# dihydroxy-acid dehydratase (NCU05683), Neurospora crassa

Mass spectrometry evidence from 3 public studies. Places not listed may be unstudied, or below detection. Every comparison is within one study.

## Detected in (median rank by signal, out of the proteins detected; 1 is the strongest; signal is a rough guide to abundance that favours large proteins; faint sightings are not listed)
- mycelium: rank 1200 of 3600 (1 study)
- cultured cells: rank 1600 of 3200 (2 studies, 1500 to 1700)
- conidia: rank 2000 of 3600 (1 study)